**Akkermansia muciniphila Amuc_0985, succinate dehydrogenase [B2UQS9]**

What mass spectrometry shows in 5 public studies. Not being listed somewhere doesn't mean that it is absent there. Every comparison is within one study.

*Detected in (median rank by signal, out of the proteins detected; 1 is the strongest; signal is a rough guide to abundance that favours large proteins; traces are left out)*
- cultured cells: #67 of 710 (3 studies, 10 to 120)
- feces (Mus musculus with Bacteroides caecimuris with Akkermansia muciniphila): #620 of 3900 (1 study)

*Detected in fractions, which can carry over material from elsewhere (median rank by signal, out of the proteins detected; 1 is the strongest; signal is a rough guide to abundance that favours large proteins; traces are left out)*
- cultured cells, extracellular vesicles: #300 of 1200 (1 study)

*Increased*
- feces of gnotobiotic mice colonized with Bacteroides caecimuris; added Akkermansia muciniphila vs Bacteroides caecimuris alone, in control mice: quantified only in wild type, +Akkermansia (n=6)